Caenorhabditis elegans cpsf-1, Probable cleavage and polyadenylation specificity factor subunit 1 [Q9N4C2]

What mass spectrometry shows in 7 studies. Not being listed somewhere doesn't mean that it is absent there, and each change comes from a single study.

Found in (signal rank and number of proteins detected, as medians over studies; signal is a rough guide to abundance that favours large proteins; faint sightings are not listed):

young adult  no. 2300 of 5200 (2 studies, 2100 to 2600)
whole animal  no. 3100 of 5200 (2 studies, 2600 to 3600)
L4 larva  no. 3500 of 6000 (1 study)
whole body  no. 3400 of 5300 (1 study)
whole organism  no. 3600 of 5300 (1 study)

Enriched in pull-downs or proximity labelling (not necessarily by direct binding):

Sip1 pull-down vs pre-immune serum control, at 37 °C — antiserum co-immunoprecipitations from lysate of mixed-stage Caenorhabditis elegans worms — 6x (n=3)
Hsp16.2 pull-down vs pre-immune serum control, at 37 °C — antiserum co-immunoprecipitations from lysate of mixed-stage Caenorhabditis elegans worms — 3.8x (n=3)